**Rhodotorula toruloides RHTO_04750 (Vacuolar protein sorting-associated protein VPS13)**

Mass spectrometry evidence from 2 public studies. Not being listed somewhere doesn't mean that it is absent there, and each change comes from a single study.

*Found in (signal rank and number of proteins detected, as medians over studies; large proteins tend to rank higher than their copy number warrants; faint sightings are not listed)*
• cultured cells [rank 960 of 2800 (1 study)]

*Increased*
• 120 h stationary phase vs 48 h exponential phase, in Rhodotorula toruloides cells grown on xylose in batch bioreactors: 1.7x (n=3)
• 168 h late stationary phase vs 48 h exponential phase, in Rhodotorula toruloides cells grown on xylose in batch bioreactors: 1.7x (n=3)